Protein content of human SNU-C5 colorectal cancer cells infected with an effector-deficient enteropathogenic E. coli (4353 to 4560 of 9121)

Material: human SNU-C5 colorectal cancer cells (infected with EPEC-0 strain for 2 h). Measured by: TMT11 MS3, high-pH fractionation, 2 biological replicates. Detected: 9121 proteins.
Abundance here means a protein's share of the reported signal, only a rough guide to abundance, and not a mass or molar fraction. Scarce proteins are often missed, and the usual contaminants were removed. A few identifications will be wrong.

4353. SLC2A3 — 37 ppm
4354. MOB2 — 37 ppm
4355. STK10 — 37 ppm
4356. SLC38A10 — 37 ppm
4357. SETD7 — 37 ppm
4358. FPGT — 37 ppm
4359. THYN1 — 37 ppm
4360. GNPDA2 — 37 ppm
4361. OSBPL2 — 37 ppm
4362. NDUFAF3 — 37 ppm
4363. RPP38 — 37 ppm
4364. TFCP2 — 37 ppm
4365. UBE2J1 — 37 ppm
4366. greA from Escherichia coli — 37 ppm
4367. THAP12 — 37 ppm
4368. PCIF1 — 37 ppm
4369. LENG8 — 37 ppm
4370. RPRD1A — 37 ppm
4371. pyrI from Escherichia coli — 37 ppm
4372. TMEM63B — 37 ppm
4373. RING1 — 37 ppm
4374. SAV1 — 37 ppm
4375. DHRS7B — 37 ppm
4376. PYCR3 — 37 ppm
4377. ALS2CL — 37 ppm
4378. LIG4 — 37 ppm
4379. PMVK — 37 ppm
4380. lysS from Escherichia coli — 37 ppm
4381. LSM1 — 37 ppm
4382. GTF2A1 — 37 ppm
4383. CIB1 — 37 ppm
4384. POLR3G — 37 ppm
4385. ARMCX3 — 37 ppm
4386. ARPC5L — 37 ppm
4387. dsbA from Escherichia coli — 37 ppm
4388. VTI1B — 37 ppm
4389. HJURP — 37 ppm
4390. ARHGEF5 — 37 ppm
4391. PARP12 — 37 ppm
4392. COX17 — 37 ppm
4393. ACYP1 — 37 ppm
4394. CDKAL1 — 37 ppm
4395. ICA1 — 37 ppm
4396. LRCH3 — 37 ppm
4397. NDE1 — 36 ppm
4398. CARS2 — 36 ppm
4399. PLEKHA6 — 36 ppm
4400. CDKN2A — 36 ppm
4401. FBXO30 — 36 ppm
4402. HIRIP3 — 36 ppm
4403. MPC2 — 36 ppm
4404. EARS2 — 36 ppm
4405. ANKMY2 — 36 ppm
4406. SLC39A14 — 36 ppm
4407. WRAP53 — 36 ppm
4408. CBX8 — 36 ppm
4409. tpx from Escherichia coli — 36 ppm
4410. CD55 — 36 ppm
4411. TAB2 — 36 ppm
4412. DAG1 — 36 ppm
4413. MED10 — 36 ppm
4414. TDRD7 — 36 ppm
4415. VEZF1 — 36 ppm
4416. RBM42 — 36 ppm
4417. TAF7 — 36 ppm
4418. OSBPL11 — 36 ppm
4419. SAP30 — 36 ppm
4420. LAMP2 — 36 ppm
4421. NAB1 — 36 ppm
4422. BLOC1S1 — 36 ppm
4423. SETDB1 — 36 ppm
4424. NUDT2 — 36 ppm
4425. NDUFB3 — 36 ppm
4426. nusB from Escherichia coli — 36 ppm
4427. GOLGA7 — 36 ppm
4428. TMEM237 — 36 ppm
4429. clpX from Escherichia coli — 36 ppm
4430. PITHD1 — 36 ppm
4431. ACOT11 — 36 ppm
4432. TMEM38B — 36 ppm
4433. LIMK2 — 36 ppm
4434. etk from Escherichia coli — 36 ppm
4435. MARCKS — 36 ppm
4436. PAIP2 — 36 ppm
4437. nrdF from Escherichia coli — 36 ppm
4438. NABP2 — 36 ppm
4439. TPP1 — 36 ppm
4440. TFB1M — 36 ppm
4441. SURF2 — 36 ppm
4442. CEP135 — 36 ppm
4443. PIGU — 36 ppm
4444. VRK2 — 36 ppm
4445. METTL1 — 35 ppm
4446. GALK1 — 35 ppm
4447. EIF2D — 35 ppm
4448. ARHGAP10 — 35 ppm
4449. CABIN1 — 35 ppm
4450. MOCS3 — 35 ppm
4451. AARS2 — 35 ppm
4452. PPP4R3B — 35 ppm
4453. GNAQ — 35 ppm
4454. GIPC2 — 35 ppm
4455. NEDD4 — 35 ppm
4456. MED28 — 35 ppm
4457. nrdA from Escherichia coli — 35 ppm
4458. YEATS4 — 35 ppm
4459. SURF4 — 35 ppm
4460. RIGI — 35 ppm
4461. ITPRIP — 35 ppm
4462. SNIP1 — 35 ppm
4463. SCAMP4 — 35 ppm
4464. TMEM192 — 35 ppm
4465. MGAT2 — 35 ppm
4466. DIPK2A — 35 ppm
4467. WRN — 35 ppm
4468. FAM177A1 — 35 ppm
4469. MOCOS — 35 ppm
4470. TPRKB — 35 ppm
4471. SCPEP1 — 35 ppm
4472. MGME1 — 35 ppm
4473. ppc from Escherichia coli — 35 ppm
4474. TRIT1 — 35 ppm
4475. DCAF8 — 35 ppm
4476. TRAPPC13 — 35 ppm
4477. COA4 — 35 ppm
4478. RRAS2 — 35 ppm
4479. ARFRP1 — 35 ppm
4480. RMND5A — 35 ppm
4481. potD from Escherichia coli — 35 ppm
4482. PLCH1 — 35 ppm
4483. NECAP2 — 35 ppm
4484. URM1 — 35 ppm
4485. COX19 — 35 ppm
4486. COMMD8 — 35 ppm
4487. ORC6 — 35 ppm
4488. TNFAIP8 — 35 ppm
4489. tyrS from Escherichia coli — 35 ppm
4490. DNAJC1 — 35 ppm
4491. AKR1C3 — 35 ppm
4492. RAMAC — 35 ppm
4493. HAUS5 — 34 ppm
4494. nfuA from Escherichia coli — 34 ppm
4495. TOR1B — 34 ppm
4496. C3orf38 — 34 ppm
4497. FNBP4 — 34 ppm
4498. SETD1A — 34 ppm
4499. H2AC25 — 34 ppm
4500. MID1 — 34 ppm
4501. OSTC — 34 ppm
4502. nrdE from Escherichia coli — 34 ppm
4503. MED4 — 34 ppm
4504. TMEM30A — 34 ppm
4505. MIEF1 — 34 ppm
4506. ptsG from Escherichia coli — 34 ppm
4507. SRGAP2 — 34 ppm
4508. PLEKHF2 — 34 ppm
4509. PDZD11 — 34 ppm
4510. MTG2 — 34 ppm
4511. SMARCAL1 — 34 ppm
4512. CHMP6 — 34 ppm
4513. COQ5 — 34 ppm
4514. NISCH — 34 ppm
4515. BID — 34 ppm
4516. VPS8 — 34 ppm
4517. yajQ from Escherichia coli — 34 ppm
4518. CUX1 — 34 ppm
4519. TMEM70 — 34 ppm
4520. LIPA — 34 ppm
4521. CENPK — 34 ppm
4522. SELENOT — 34 ppm
4523. AGRN — 34 ppm
4524. MINK1 — 34 ppm
4525. BLTP3A — 34 ppm
4526. DUSP4 — 34 ppm
4527. MTX1 — 34 ppm
4528. ZC3HAV1L — 34 ppm
4529. SNRPG — 34 ppm
4530. TMEM63A — 34 ppm
4531. CENPC — 34 ppm
4532. STXBP4 — 34 ppm
4533. UBE2F — 34 ppm
4534. ABHD16A — 34 ppm
4535. PLCD3 — 34 ppm
4536. ACSF2 — 34 ppm
4537. ELP6 — 34 ppm
4538. aroG from Escherichia coli — 34 ppm
4539. ACOT8 — 34 ppm
4540. POLR3E — 34 ppm
4541. WARS2 — 34 ppm
4542. METTL26 — 34 ppm
4543. ERGIC2 — 34 ppm
4544. fabB from Escherichia coli — 34 ppm
4545. ASF1B — 34 ppm
4546. NOP9 — 34 ppm
4547. GEMIN2 — 34 ppm
4548. SS18 — 34 ppm
4549. GFER — 34 ppm
4550. LRCH1 — 34 ppm
4551. SOWAHC — 34 ppm
4552. ORC1 — 34 ppm
4553. POLG — 34 ppm
4554. TNFRSF10A — 33 ppm
4555. EMC10 — 33 ppm
4556. ARL2BP — 33 ppm
4557. PLEKHA1 — 33 ppm
4558. speB from Escherichia coli — 33 ppm
4559. hflC from Escherichia coli — 33 ppm
4560. TAPBP — 33 ppm